inorganic diphosphatase (VIT_04s0023g02050), Vitis vinifera [D7SPB2]

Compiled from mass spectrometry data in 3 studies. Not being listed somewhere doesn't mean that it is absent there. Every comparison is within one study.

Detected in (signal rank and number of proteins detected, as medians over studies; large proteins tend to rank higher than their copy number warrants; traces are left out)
- berry mesocarp [rank 86 of 1400 (1 study)]
- berry skin (Vitis vinifera with Vitis labrusca) [rank 93 of 820 (1 study)]
- berry skin (Vitis vinifera with Vitis berlandieri with Vitis riparia) [rank 130 of 1000 (1 study)]
- berry skin [rank 180 of 1000 (1 study)]
- leaf petiole (Vitis vinifera with Grapevine red blotch virus) [rank 740 of 4000 (1 study)]
- leaf (Vitis vinifera with Grapevine red blotch virus) [rank 660 of 3000 (1 study)]
- leaf [rank 660 of 2900 (1 study)]
- leaf petiole [rank 820 of 3900 (1 study)]
- young leaf [rank 910 of 2400 (1 study)]
- young leaf (Vitis vinifera with Grapevine red blotch virus) [rank 1000 of 2400 (1 study)]

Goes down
- post-veraison vs veraison — berry mesocarp of Niagara Rosada grapevine — 1.6x (n=3)